Title: Gallus gallus STX7 t-SNARE coiled-coil homology domain-containing protein

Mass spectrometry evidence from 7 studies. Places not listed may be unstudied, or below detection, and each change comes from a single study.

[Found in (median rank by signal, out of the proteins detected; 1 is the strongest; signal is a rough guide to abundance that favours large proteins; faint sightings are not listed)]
* DT40 cells | rank 630 of 5100 (2 studies, 610 to 650)
* brain | rank 740 of 6300 (1 study)
* liver | rank 1100 of 3300 (2 studies, 630 to 1500)
* bursa of Fabricius (Gallus gallus with Reticuloendotheliosis virus) | rank 1900 of 5600 (1 study)
* chondrogenic micromass culture | rank 2500 of 5900 (1 study)

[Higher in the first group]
* day 15 vs day 1 of chondrogenic culture — chondrogenic micromass cultures from chicken embryonic limb bud chondroprogenitor cells — 1.9-fold (n=3)

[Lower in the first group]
* day 6 vs day 1 of chondrogenic culture — chondrogenic micromass cultures from chicken embryonic limb bud chondroprogenitor cells — 2-fold (n=3)